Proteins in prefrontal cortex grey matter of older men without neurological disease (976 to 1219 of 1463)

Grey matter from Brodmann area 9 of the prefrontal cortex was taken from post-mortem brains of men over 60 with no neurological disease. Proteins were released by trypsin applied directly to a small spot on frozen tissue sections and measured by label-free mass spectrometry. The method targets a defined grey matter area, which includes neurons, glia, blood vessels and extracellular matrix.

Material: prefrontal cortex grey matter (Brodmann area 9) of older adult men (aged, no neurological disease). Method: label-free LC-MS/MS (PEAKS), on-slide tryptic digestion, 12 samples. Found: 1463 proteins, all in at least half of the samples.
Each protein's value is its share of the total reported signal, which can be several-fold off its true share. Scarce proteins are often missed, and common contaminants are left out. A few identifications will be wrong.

976. NDRG1, Protein NDRG1	24 ppm
977. BDH2, Dehydrogenase/reductase SDR family member 6	24 ppm, found in 10 of 12
978. ECH1, Delta(3,5)-Delta(2,4)-dienoyl-CoA isomerase, mitochondrial	24 ppm, found in 11 of 12
979. MARS1, Methionine--tRNA ligase, cytoplasmic	24 ppm, found in 10 of 12
980. RPL8, Large ribosomal subunit protein uL2	24 ppm
981. WDR37, WD repeat-containing protein 37	24 ppm, found in 11 of 12
982. PSMB7, Proteasome subunit beta type-7	24 ppm
983. CDS2, Phosphatidate cytidylyltransferase 2	24 ppm
984. ERP29, Endoplasmic reticulum resident protein 29	24 ppm, found in 11 of 12
985. PSME2, Proteasome activator complex subunit 2	23 ppm, found in 11 of 12
986. DNAJB1, DnaJ homolog subfamily B member 1	23 ppm
987. PAFAH1B3, Platelet-activating factor acetylhydrolase IB subunit alpha1	23 ppm
988. SUB1, Activated RNA polymerase II transcriptional coactivator p15	23 ppm, found in 11 of 12
989. MIF, Macrophage migration inhibitory factor	23 ppm
990. ARPC5, Actin-related protein 2/3 complex subunit 5	23 ppm, found in 9 of 12
991. IPO7, Importin-7	23 ppm
992. HINT3, Adenosine 5'-monophosphoramidase HINT3	23 ppm, found in 11 of 12
993. H1-0, Histone H1.0	23 ppm, found in 10 of 12
994. GSK3A, Glycogen synthase kinase-3 alpha	23 ppm
995. TSFM, Elongation factor Ts, mitochondrial	22 ppm, found in 9 of 12
996. GIT1, ARF GTPase-activating protein GIT1	22 ppm
997. BRK1, Protein BRICK1	22 ppm, found in 10 of 12
998. HSDL2, Hydroxysteroid dehydrogenase-like protein 2	22 ppm, found in 11 of 12
999. GRIA3, Glutamate receptor 3	22 ppm
1000. IPO5, Importin-5	22 ppm
1001. TMX4, Thioredoxin-related transmembrane protein 4	22 ppm
1002. RGS7, Regulator of G-protein signaling 7	22 ppm
1003. HSPG2, Basement membrane-specific heparan sulfate proteoglycan core protein	22 ppm
1004. RO60, RNA-binding protein RO60	22 ppm, found in 11 of 12
1005. DST, Dystonin	21 ppm
1006. MAP4, Microtubule-associated protein 4	21 ppm, found in 9 of 12
1007. WDR47, WD repeat-containing protein 47	21 ppm
1008. DNAJB6, DnaJ homolog subfamily B member 6	21 ppm
1009. PTGES2, Prostaglandin E synthase 2	21 ppm, found in 10 of 12
1010. RPSA, Small ribosomal subunit protein uS2	21 ppm
1011. CD82, CD82 antigen	21 ppm
1012. STX12, Syntaxin-12	21 ppm
1013. ILF3, Interleukin enhancer-binding factor 3	21 ppm
1014. MAP2K2, Dual specificity mitogen-activated protein kinase kinase 2	21 ppm
1015. PSMC5, 26S proteasome regulatory subunit 8	21 ppm
1016. FGG, Fibrinogen gamma chain	21 ppm, found in 6 of 12
1017. SSBP1, Single-stranded DNA-binding protein, mitochondrial	21 ppm
1018. ABR, Active breakpoint cluster region-related protein	21 ppm
1019. PSMC2, 26S proteasome regulatory subunit 7	21 ppm
1020. HIGD1A, HIG1 domain family member 1A, mitochondrial	20 ppm
1021. DYNC1LI1, Cytoplasmic dynein 1 light intermediate chain 1	20 ppm
1022. CTNND2, Catenin delta-2	20 ppm
1023. RABL6, Rab-like protein 6	20 ppm, found in 10 of 12
1024. IQSEC2, IQ motif and SEC7 domain-containing protein 2	20 ppm
1025. PSMD3, 26S proteasome non-ATPase regulatory subunit 3	20 ppm
1026. FBXO41, F-box only protein 41	20 ppm, found in 8 of 12
1027. PALS2, Protein PALS2	20 ppm, found in 10 of 12
1028. MACF1, Microtubule-actin cross-linking factor 1, isoforms 1/2/3/4/5	20 ppm
1029. TXNL1, Thioredoxin-like protein 1	20 ppm
1030. SGTB, Small glutamine-rich tetratricopeptide repeat-containing protein beta	20 ppm
1031. HAGH, Hydroxyacylglutathione hydrolase, mitochondrial	20 ppm
1032. COL1A1, Collagen alpha-1(I) chain	20 ppm, found in 8 of 12
1033. MAPK10, Mitogen-activated protein kinase 10	20 ppm
1034. PPP5C, Serine/threonine-protein phosphatase 5	19 ppm
1035. ACSS1, Acetyl-coenzyme A synthetase 2-like, mitochondrial	19 ppm, found in 10 of 12
1036. AAK1, AP2-associated protein kinase 1	19 ppm
1037. RGS6, Regulator of G-protein signaling 6	19 ppm, found in 8 of 12
1038. GUK1, Guanylate kinase	19 ppm
1039. SUGT1, Protein SGT1 homolog	19 ppm, found in 11 of 12
1040. RPN1, Dolichyl-diphosphooligosaccharide--protein glycosyltransferase subunit 1	19 ppm
1041. CAPNS1, Calpain small subunit 1	19 ppm
1042. UBXN6, UBX domain-containing protein 6	19 ppm
1043. PCDH1, Protocadherin-1	19 ppm, found in 11 of 12
1044. APOA1, Apolipoprotein A-I	19 ppm, found in 10 of 12
1045. WBP2, WW domain-binding protein 2	18 ppm
1046. RPS11, Small ribosomal subunit protein uS17	18 ppm
1047. RHEB, GTP-binding protein Rheb	18 ppm, found in 10 of 12
1048. ROGDI, Protein rogdi homolog	18 ppm, found in 10 of 12
1049. CASKIN1, Caskin-1	18 ppm
1050. PSMD13, 26S proteasome non-ATPase regulatory subunit 13	18 ppm
1051. GNA11, Guanine nucleotide-binding protein subunit alpha-11	18 ppm
1052. IARS2, Isoleucine--tRNA ligase, mitochondrial	18 ppm
1053. RAP2B, Ras-related protein Rap-2b	18 ppm
1054. SYT7, Synaptotagmin-7	18 ppm
1055. RPL10A, Large ribosomal subunit protein uL1	18 ppm, found in 10 of 12
1056. NDRG3, Protein NDRG3	18 ppm
1057. HYOU1, Hypoxia up-regulated protein 1	17 ppm
1058. PPME1, Protein phosphatase methylesterase 1	17 ppm
1059. RAP1GAP, Rap1 GTPase-activating protein 1	17 ppm
1060. COMT, Catechol O-methyltransferase	17 ppm
1061. PSMC6, 26S proteasome regulatory subunit 10B	17 ppm
1062. GPRC5B, G-protein coupled receptor family C group 5 member B	17 ppm, found in 10 of 12
1063. PRKRA, Interferon-inducible double-stranded RNA-dependent protein kinase activator A	17 ppm, found in 9 of 12
1064. CFL2, Cofilin-2	17 ppm, found in 9 of 12
1065. PSMC1, 26S proteasome regulatory subunit 4	17 ppm
1066. RPL26, Large ribosomal subunit protein uL24	17 ppm
1067. CSE1L, Exportin-2	17 ppm
1068. TPD52L2, Tumor protein D54	17 ppm
1069. UBE2D3, Ubiquitin-conjugating enzyme E2 D3	17 ppm, found in 7 of 12
1070. TMED10, Transmembrane emp24 domain-containing protein 10	17 ppm
1071. OPTN, Optineurin	17 ppm
1072. MPP2, MAGUK p55 subfamily member 2	17 ppm
1073. RPS13, Small ribosomal subunit protein uS15	17 ppm
1074. RPS8, Small ribosomal subunit protein eS8	16 ppm, found in 10 of 12
1075. LRRC47, Leucine-rich repeat-containing protein 47	16 ppm
1076. PPFIA3, Liprin-alpha-3	16 ppm, found in 10 of 12
1077. PDE1A, Dual specificity calcium/calmodulin-dependent 3',5'-cyclic nucleotide phosphodiesterase 1A	16 ppm
1078. HNRNPR, Heterogeneous nuclear ribonucleoprotein R	16 ppm
1079. PSMA2, Proteasome subunit alpha type-2	16 ppm
1080. SSB, Lupus La protein	16 ppm
1081. HSD17B12, Very-long-chain 3-oxoacyl-CoA reductase	16 ppm, found in 10 of 12
1082. FGA, Fibrinogen alpha chain	16 ppm, found in 7 of 12
1083. VARS1, Valine--tRNA ligase	16 ppm
1084. STXBP6, Syntaxin-binding protein 6	16 ppm, found in 8 of 12
1085. GNL1, Guanine nucleotide-binding protein-like 1	15 ppm
1086. PLS3, Plastin-3	15 ppm, found in 10 of 12
1087. CAMK1D, Calcium/calmodulin-dependent protein kinase type 1D	15 ppm, found in 11 of 12
1088. PCCB, Propionyl-CoA carboxylase beta chain, mitochondrial	15 ppm
1089. HSD17B4, Peroxisomal multifunctional enzyme type 2	15 ppm, found in 11 of 12
1090. GPHN, Gephyrin	15 ppm
1091. KYAT3, Kynurenine--oxoglutarate transaminase 3	15 ppm, found in 8 of 12
1092. LAMP2, Lysosome-associated membrane glycoprotein 2	15 ppm
1093. APP, Amyloid-beta precursor protein	15 ppm, found in 10 of 12
1094. LINGO1, Leucine-rich repeat and immunoglobulin-like domain-containing nogo receptor-interacting protein 1	15 ppm, found in 11 of 12
1095. IGSF21, Immunoglobulin superfamily member 21	15 ppm
1096. ASAH1, Acid ceramidase	15 ppm
1097. RPS10, Small ribosomal subunit protein eS10	15 ppm
1098. PCCA, Propionyl-CoA carboxylase alpha chain, mitochondrial	15 ppm
1099. CHMP4B, Charged multivesicular body protein 4b	15 ppm
1100. TMED2, Transmembrane emp24 domain-containing protein 2	15 ppm, found in 11 of 12
1101. RPL14, Large ribosomal subunit protein eL14	15 ppm, found in 11 of 12
1102. SRSF3, Serine/arginine-rich splicing factor 3	14 ppm, found in 9 of 12
1103. DDAH2, Putative hydrolase DDAH2	14 ppm
1104. NDUFC1, NADH dehydrogenase [ubiquinone] 1 subunit C1, mitochondrial	14 ppm, found in 8 of 12
1105. RPL28, Large ribosomal subunit protein eL28	14 ppm
1106. CDH2, Cadherin-2	14 ppm, found in 11 of 12
1107. EIF5, Eukaryotic translation initiation factor 5	14 ppm
1108. MT-ND5, NADH-ubiquinone oxidoreductase chain 5	14 ppm, found in 10 of 12
1109. GSTM1, Glutathione S-transferase Mu 1	14 ppm, found in 6 of 12
1110. ME2, NAD-dependent malic enzyme, mitochondrial	14 ppm, found in 11 of 12
1111. MFN2, Mitofusin-2	14 ppm, found in 11 of 12
1112. TIMM44, Mitochondrial import inner membrane translocase subunit TIM44	14 ppm
1113. RHOT1, Mitochondrial Rho GTPase 1	14 ppm, found in 11 of 12
1114. VAT1, Synaptic vesicle membrane protein VAT-1 homolog	13 ppm
1115. ERI3, ERI1 exoribonuclease 3	13 ppm
1116. SYT12, Synaptotagmin-12	13 ppm
1117. PLCD1, 1-phosphatidylinositol 4,5-bisphosphate phosphodiesterase delta-1	13 ppm, found in 10 of 12
1118. ANP32A, Acidic leucine-rich nuclear phosphoprotein 32 family member A	13 ppm
1119. RTCB, RNA-splicing ligase RtcB homolog	13 ppm, found in 11 of 12
1120. ACADVL, Very long-chain specific acyl-CoA dehydrogenase, mitochondrial	13 ppm
1121. SACM1L, Phosphatidylinositol-3-phosphatase SAC1	13 ppm
1122. PDCD6, Programmed cell death protein 6	13 ppm
1123. ROCK2, Rho-associated protein kinase 2	13 ppm
1124. SOD1, Superoxide dismutase [Cu-Zn]	13 ppm
1125. RPL15, Large ribosomal subunit protein eL15	13 ppm
1126. ANXA1, Annexin A1	13 ppm, found in 11 of 12
1127. PRKACA, cAMP-dependent protein kinase catalytic subunit alpha	13 ppm
1128. MADD, MAP kinase-activating death domain protein	13 ppm
1129. SULT4A1, Sulfotransferase 4A1	13 ppm
1130. RAN, GTP-binding nuclear protein Ran	13 ppm, found in 8 of 12
1131. VPS45, Vacuolar protein sorting-associated protein 45	12 ppm
1132. GRM3, Metabotropic glutamate receptor 3	12 ppm, found in 11 of 12
1133. GLTP, Glycolipid transfer protein	12 ppm, found in 7 of 12
1134. PSMC3, 26S proteasome regulatory subunit 6A	12 ppm
1135. PRKAR1A, cAMP-dependent protein kinase type I-alpha regulatory subunit	12 ppm
1136. CARS1, Cysteine--tRNA ligase, cytoplasmic	12 ppm, found in 11 of 12
1137. OGT, UDP-N-acetylglucosamine--peptide N-acetylglucosaminyltransferase 110 kDa subunit	12 ppm
1138. TINAGL1, Tubulointerstitial nephritis antigen-like	12 ppm
1139. CMTM4, CKLF-like MARVEL transmembrane domain-containing protein 4	12 ppm
1140. ABLIM1, Actin-binding LIM protein 1	12 ppm, found in 8 of 12
1141. XPO7, Exportin-7	12 ppm, found in 11 of 12
1142. UBE2O, (E3-independent) E2 ubiquitin-conjugating enzyme	11 ppm
1143. DCTN4, Dynactin subunit 4	11 ppm, found in 9 of 12
1144. DDX6, Probable ATP-dependent RNA helicase DDX6	11 ppm, found in 11 of 12
1145. ACOT9, Acyl-coenzyme A thioesterase 9, mitochondrial	11 ppm
1146. FKBP3, Peptidyl-prolyl cis-trans isomerase FKBP3	11 ppm
1147. STUM, Protein stum homolog	11 ppm, found in 10 of 12
1148. HIBCH, 3-hydroxyisobutyryl-CoA hydrolase, mitochondrial	11 ppm
1149. TECR, Very-long-chain enoyl-CoA reductase	11 ppm, found in 11 of 12
1150. IGHG2, Immunoglobulin heavy constant gamma 2	11 ppm, found in 8 of 12
1151. DNAJB2, DnaJ homolog subfamily B member 2	11 ppm
1152. NSFL1C, NSFL1 cofactor p47	11 ppm, found in 9 of 12
1153. PPM1F, Protein phosphatase 1F	11 ppm, found in 11 of 12
1154. MFF, Mitochondrial fission factor	11 ppm
1155. PPP1CB, Serine/threonine-protein phosphatase PP1-beta catalytic subunit	11 ppm, found in 9 of 12
1156. GNA13, Guanine nucleotide-binding protein subunit alpha-13	11 ppm
1157. G3BP2, Ras GTPase-activating protein-binding protein 2	11 ppm, found in 11 of 12
1158. RDX, Radixin	11 ppm, found in 7 of 12
1159. PGLS, 6-phosphogluconolactonase	10 ppm, found in 9 of 12
1160. VAMP1, Vesicle-associated membrane protein 1	10 ppm, found in 8 of 12
1161. NEBL, Nebulette	10 ppm, found in 11 of 12
1162. NDUFAF4, NADH dehydrogenase [ubiquinone] 1 alpha subcomplex assembly factor 4	10 ppm
1163. HNRNPH1, Heterogeneous nuclear ribonucleoprotein H	10 ppm
1164. MPC2, Mitochondrial pyruvate carrier 2	10 ppm, found in 9 of 12
1165. RAB21, Ras-related protein Rab-21	10 ppm
1166. SCG2, Secretogranin-2	9.9 ppm, found in 7 of 12
1167. GAS7, Growth arrest-specific protein 7	9.9 ppm
1168. A2M, Alpha-2-macroglobulin	9.8 ppm, found in 9 of 12
1169. ERO1A, ERO1-like protein alpha	9.8 ppm, found in 11 of 12
1170. ALDH1A1, Aldehyde dehydrogenase 1A1	9.8 ppm, found in 9 of 12
1171. DTD1, D-aminoacyl-tRNA deacylase 1	9.7 ppm
1172. MT-ND4, NADH-ubiquinone oxidoreductase chain 4	9.6 ppm
1173. EIF4G1, Eukaryotic translation initiation factor 4 gamma 1	9.6 ppm, found in 10 of 12
1174. OGA, Protein O-GlcNAcase	9.5 ppm, found in 11 of 12
1175. BCL2L13, Bcl-2-like protein 13	9.5 ppm, found in 8 of 12
1176. FAHD1, Oxaloacetate tautomerase FAHD1, mitochondrial	9.5 ppm, found in 10 of 12
1177. SH3GL1, Endophilin-A2	9.4 ppm, found in 10 of 12
1178. TARDBP, TAR DNA-binding protein 43	9.3 ppm
1179. SDR39U1, Epimerase family protein SDR39U1	9.2 ppm
1180. CTNND1, Catenin delta-1	9.2 ppm
1181. PBXIP1, Pre-B-cell leukemia transcription factor-interacting protein 1	9 ppm
1182. TNPO2, Transportin-2	9 ppm
1183. MAPRE1, Microtubule-associated protein RP/EB family member 1	9 ppm, found in 10 of 12
1184. ANKS1B, Ankyrin repeat and sterile alpha motif domain-containing protein 1B	8.9 ppm
1185. PSMD6, 26S proteasome non-ATPase regulatory subunit 6	8.8 ppm, found in 10 of 12
1186. REEP2, Receptor expression-enhancing protein 2	8.8 ppm
1187. RAB4B, Ras-related protein Rab-4B	8.8 ppm, found in 9 of 12
1188. SNX12, Sorting nexin-12	8.8 ppm, found in 10 of 12
1189. NFS1, Cysteine desulfurase	8.7 ppm
1190. WASL, Actin nucleation-promoting factor WASL	8.7 ppm, found in 9 of 12
1191. RMDN3, Regulator of microtubule dynamics protein 3	8.6 ppm, found in 10 of 12
1192. MGLL, Monoglyceride lipase	8.5 ppm
1193. DLGAP1, Disks large-associated protein 1	8.5 ppm, found in 9 of 12
1194. SCO1, Protein SCO1 homolog, mitochondrial	8.3 ppm, found in 10 of 12
1195. ABI2, Abl interactor 2	8.3 ppm, found in 6 of 12
1196. ESYT1, Extended synaptotagmin-1	8.2 ppm
1197. NDUFB7, NADH dehydrogenase [ubiquinone] 1 beta subcomplex subunit 7	8.1 ppm
1198. CHMP6, Charged multivesicular body protein 6	8.1 ppm, found in 8 of 12
1199. CYB5R1, NADH-cytochrome b5 reductase 1	8.1 ppm, found in 9 of 12
1200. MTARC2, Mitochondrial amidoxime reducing component 2	8.1 ppm
1201. GNB5, Guanine nucleotide-binding protein subunit beta-5	8 ppm, found in 10 of 12
1202. RCN1, Reticulocalbin-1	8 ppm, found in 10 of 12
1203. RTCA, RNA 3'-terminal phosphate cyclase	8 ppm
1204. ARFGAP1, ADP-ribosylation factor GTPase-activating protein 1	7.9 ppm
1205. PHPT1, 14 kDa phosphohistidine phosphatase	7.8 ppm, found in 6 of 12
1206. XPNPEP1, Xaa-Pro aminopeptidase 1	7.6 ppm
1207. CA1, Carbonic anhydrase 1	7.6 ppm, found in 8 of 12
1208. TTC7B, Tetratricopeptide repeat protein 7B	7.6 ppm, found in 8 of 12
1209. SELENBP1, Methanethiol oxidase	7.5 ppm, found in 7 of 12
1210. RAB27B, Ras-related protein Rab-27B	7.5 ppm, found in 11 of 12
1211. CPNE6, Copine-6	7.4 ppm, found in 11 of 12
1212. COA3, Cytochrome c oxidase assembly factor 3 homolog, mitochondrial	7.4 ppm, found in 6 of 12
1213. SBF1, Myotubularin-related protein 5	7.4 ppm
1214. SDHD, Succinate dehydrogenase [ubiquinone] cytochrome b small subunit, mitochondrial	7.4 ppm, found in 8 of 12
1215. ANLN, Anillin	7.4 ppm, found in 8 of 12
1216. EIF2S1, Eukaryotic translation initiation factor 2 subunit 1	7.3 ppm, found in 8 of 12
1217. PRXL2B, Prostamide/prostaglandin F synthase	7.2 ppm
1218. MYO18A, Unconventional myosin-XVIIIa	7.2 ppm
1219. PSMA1, Proteasome subunit alpha type-1	7.1 ppm